Title: TG 57:2

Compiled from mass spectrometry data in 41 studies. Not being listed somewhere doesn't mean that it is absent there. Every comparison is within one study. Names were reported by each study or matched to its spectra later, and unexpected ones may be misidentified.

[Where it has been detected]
blood plasma (Homo sapiens); 9 studies
blood serum (Homo sapiens); 5 studies
liver (Mus musculus); 4 studies
sciatic nerve (Mus musculus); 3 studies
blood plasma (Rattus norvegicus); 3 studies
subcutaneous adipose tissue (Homo sapiens); 2 studies
visceral adipose tissue (Homo sapiens); 2 studies
blood plasma (Mus musculus); 2 studies
bulb (Allium sativum); 1 study
Huh-7 Lok cells (Homo sapiens); 1 study
liver (Homo sapiens); 1 study
K562 cells (Homo sapiens); 1 study
HCT116 cells (Homo sapiens); 1 study
intestinal lumen (Homo sapiens); 1 study
stool (Homo sapiens); 1 study
Hep3B cells (Homo sapiens); 1 study
dorsal root ganglion (Mus musculus); 1 study
epididymal adipose tissue (Mus musculus); 1 study
skeletal muscle (Mus musculus); 1 study
kidney (Mus musculus); 1 study
lung airways (Mus musculus); 1 study
heart (Mus musculus); 1 study
MC38 tumor (Mus musculus); 1 study
visceral adipose tissue (Mus musculus); 1 study
supraspinatus muscle (Rattus norvegicus); 1 study
colon (Rattus norvegicus); 1 study
intestinal neoplasm (Rattus norvegicus); 1 study
blood serum (Rattus norvegicus); 1 study
heart (Rattus norvegicus); 1 study
kidney (Rattus norvegicus); 1 study
lung (Rattus norvegicus); 1 study
fruit (Solanum lycopersicum); 1 study
feces (microbial community with Homo sapiens); 1 study

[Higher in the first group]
2 h after GLA-rich meal vs fasting baseline, in blood plasma of healthy adults in a meal-challenge crossover study: 2.2x (n=22)
2 h after control fat meal vs fasting baseline, in blood plasma of healthy adults in a meal-challenge crossover study: 2.8x (n=20)
2 h vs 0 h after a control-fat meal, in blood plasma of healthy adult volunteers: 2.6x (n=20)
2 h vs 0 h after a gamma-linolenic acid (borage oil) meal, in blood plasma of healthy adult volunteers: 2.1x (n=22)
2 h vs 0 h after control fat meal, in blood plasma of healthy adults: 3.2x (n=20)
4 h vs 0 h after control fat meal, in blood plasma of healthy adults: 2.3x (n=20)
2 h vs 0 h after gamma-linolenic acid fat meal, in blood plasma of healthy adults: 2.9x (n=22)
2 h vs 0 h after control fat meal, in blood plasma of healthy adult humans: 3.7x (n=20)
4 h vs 0 h after control fat meal, in blood plasma of healthy adult humans: 2.7x (n=20)
2 h vs 0 h after gamma-linolenic acid fat meal, in blood plasma of healthy adult humans: 3.4x (n=22)
2 h after GLA-rich borage oil meal vs before the meal, in blood plasma of healthy adults: 3.7x (n=22)
after meal vs before meal, control low-fat diet, in blood plasma of rats fed a low-fat control diet: 2.2x (n=10)
after meal vs before meal, high-fat diet, in blood plasma of rats fed a high-fat diet: 1.6x (n=10)
outer layer of 3D spheroid vs 2D monolayer, in human HCT 116 colon carcinoma cells: 4x (n=4)
1000 nM methotrexate (24 h) vs vehicle, in human K562 cells: 2x (n=10)
high-fat diet for offspring vs control diet, mothers on control diet, in liver of adult male C57BL/6 mice: 4.4x (n=5)
maternal high-fat diet vs maternal control diet, offspring on control diet, in liver of adult male C57BL/6 mice: 7.8x (n=5)
high-fat diet for mother and offspring vs control diet for both, in liver of adult male C57BL/6 mice: 13x (n=4)
db/db diabetic vs db/m control, in sciatic nerve of mice: 2.9x (n=10)
60 days after rotator cuff tear vs before tear, in left supraspinatus muscle of rats: 3.1x (n=5)

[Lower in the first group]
lauric acid-rich diet vs normal chow, both with vehicle, in plasma of female mice with experimental autoimmune encephalomyelitis: 2.4x (n=9)
repeated closed-head impacts vs sham, 4 h after, in serum of adult male and female Sprague-Dawley rats: 2.6x (n=11)
house dust mite sensitization vs saline, filtered air, in microdissected lung airways of adult male BALB/c mice: 1.7x (n=8)
obese vs lean, visceral depot, in visceral white adipose tissue pools from humans: 1.8x (n=3)
8 weeks of endurance training vs sedentary control, in white adipose tissue of adult male F344 rats: 1.5x (n=5)